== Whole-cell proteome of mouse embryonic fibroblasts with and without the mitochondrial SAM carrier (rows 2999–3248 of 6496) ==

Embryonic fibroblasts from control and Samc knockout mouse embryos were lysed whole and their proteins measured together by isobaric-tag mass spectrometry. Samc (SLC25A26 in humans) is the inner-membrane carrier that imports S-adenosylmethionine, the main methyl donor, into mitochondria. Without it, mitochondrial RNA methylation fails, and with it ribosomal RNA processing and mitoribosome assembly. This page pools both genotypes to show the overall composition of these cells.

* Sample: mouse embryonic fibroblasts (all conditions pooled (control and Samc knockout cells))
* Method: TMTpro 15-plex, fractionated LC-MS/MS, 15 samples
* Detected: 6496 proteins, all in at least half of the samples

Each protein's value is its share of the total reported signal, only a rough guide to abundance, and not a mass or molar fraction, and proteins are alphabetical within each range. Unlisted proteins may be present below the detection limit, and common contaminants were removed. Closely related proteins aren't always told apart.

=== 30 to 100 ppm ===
Abcb10; Abhd10; Abhd14b; Ado; Adrm1; Akt2; Ankrd13a; Apoo.
Arhgap17; Arl2; Armc6; Ascc2; Atp5if1; Atp5mf; Atp6v1h; Bcl2l13.
Bola1; Bpnt2; Brd3; Cactin; Cbx1; Ccna2; Ccz1; Cd2bp2.
Cdc34; Cenpc; Cggbp1; Chek1; Chmp2b; Chtop; Ciao1; Cisd1.
Clybl; Cnp; Cnpy4; Coa7; Cog6; Col4a1; Col4a2; Cox6c.
Crabp1; Creb1; Creld2; Crlf1; Cryz; Cstf2t; Ctbp1; Ctps2.
Cwf19l1; Daam1; Dapk3; Dcun1d5; Ddhd2; Dhx8; Dnah11; Dnaja3.
Dnajb6; Dpm1; Dpp7; Eci2; Eif4a2; Eif4enif1; Emc3; Emc7.
Ephb4; Ergic2; Exosc6; Fads3; Fam136a; Fam193a; Fam76a; Farp2.
Fhip2a; Fnta; Foxk1; Foxp1; Frmd4a; Fundc2; Gid8; Gltp.
Gm2a; Gna13; Gng12; Golga1; Gpd1l; Gpx8; Gtf3c5; Gyg1.
Hdac2; Hibadh; Hmga2; Ints11; IntS13; Irf2bp2; Irgq; Ivns1abp.
Kat7; Kctd10; Kdm2a; Lactb2; Lamtor1; Lox; Loxl3; Lsm12.
Lsm14a; Lsm6; Maged1; Mak16; Mbd2; Mcts1; Med23; Med4.
Mettl26; Mfsd10; Mgat2; Mix23; Morf4l2; Mpp7; Mrpl10; Mrpl17.
Mrpl3; Mrpl9; Msrb3; Mtch1; Myadm; Myh14; Ncs1; Ncstn.
Ndufaf7; Ndufb11; Necap2; Nle1; Noc4l; Nol7; Nosip; Npm3.
Nrp1; Nubp2; Os9; Paip1; Phf14; Pi4k2a; Pi4kb; Pik3r1.
Poglut3; Polr1c; Polr1g; Polr2c; Polr2g; Pom121; Ppie; Ppil1.
Ppil3; Prepl; Prkrip1; Prpf18; Psmg3; Ptpn9; Ptrh2; Ptrhd1.
Ptx3; Purb; Pvr; QNG1; Qtrt1; R3hdm1; Rab4b; Rabl6.
Rad18; Rai1; Ranbp9; Raph1; Rbpj; Rbsn; Rbx1; Riok1.
Ripk1; Ripk3; Ror2; Rwdd4; Sar1b; Scaf4; Scamp3; Senp3.
Septin10; Septin8; Serpine1; Setdb1; Sfswap; Sh3bgrl3; Shcbp1; Sik3.
Ska3; Slc12a2; Smap2; Smarcad1; Snap29; Snta1; Snx3; Soat1.
Spcs3; Spin1; Sptlc2; Srpk2; Srsf4; Ssr4; Ssu72; Stard13.
Steep1; Stim1; Stk38; Stom; Strbp; Sumo1; Supv3l1; Tbc1d10a.
Tbc1d5; Tbc1d9b; Tbcel; Telo2; Thg1l; Thoc3; Tjap1; Tmem87a.
Tmx4; Tollip; Trappc12; Ttc39b; Ttc4; Ttpal; Tut1; Tut7.
Ubac2; Ube2d3; Ube2v2; Ube4a; Ublcp1; Uck2; Ufsp2; Uggt2.
Unc5b; Usp3; Usp48; Vps51; Wls; Xxylt1; Zfc3h1; Zfp36l2.
Zmym2; Zmym4.